**MACROH2A1 Core histone macro-H2A, Bos taurus [A0A3Q1LZ47]**

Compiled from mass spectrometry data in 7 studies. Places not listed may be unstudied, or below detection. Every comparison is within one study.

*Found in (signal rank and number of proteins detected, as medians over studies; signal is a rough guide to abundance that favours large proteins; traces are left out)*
- arcuate nucleus [no. 400 of 4300 (1 study)]
- rumen epithelium [no. 490 of 3000 (1 study)]
- submandibular gland [no. 500 of 3100 (1 study)]
- endometrial epithelial cells [no. 490 of 1700 (1 study)]
- granulosa cells [no. 1100 of 4100 (1 study)]
- myoblasts [no. 1200 of 4800 (1 study)]

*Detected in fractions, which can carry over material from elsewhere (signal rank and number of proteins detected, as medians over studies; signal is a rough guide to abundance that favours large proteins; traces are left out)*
- ovarian cortex, decellularized extracellular matrix [no. 180 of 1900 (1 study)]
- ovarian medulla, decellularized extracellular matrix [no. 300 of 2200 (1 study)]
- endometrium, decellularized extracellular matrix [no. 290 of 1900 (1 study)]
- oviduct, decellularized extracellular matrix [no. 380 of 2500 (1 study)]

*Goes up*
- primary bovine myoblast lines derived from skeletal muscle and expanded in culture | conventional differentiation medium vs undifferentiated myoblasts in myoblast medium | 1.5× (n=2)